# 2'-Deoxycytidine 5'-monophosphate

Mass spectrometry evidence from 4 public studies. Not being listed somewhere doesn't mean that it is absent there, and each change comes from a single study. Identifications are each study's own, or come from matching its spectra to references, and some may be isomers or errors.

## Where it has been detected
cultured cells (Escherichia coli): 1 study
xenograft tumor (Homo sapiens with Mus musculus): 1 study
red blood cells (Homo sapiens): 1 study
red blood cells (Homo sapiens with Babesia divergens): 1 study
feces (Mus musculus): 1 study

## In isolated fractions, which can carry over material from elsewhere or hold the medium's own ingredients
erythrocyte culture medium, culture medium (Homo sapiens): 1 study
erythrocyte culture medium, culture medium (Homo sapiens with Babesia divergens): 1 study

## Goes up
feces of mice; acute 5% CCl4 (single dose) vs olive oil control: 3.8× (n=6)
human A+ erythrocyte cultures (pellets); Babesia divergens infection vs uninfected: 2× (n=3)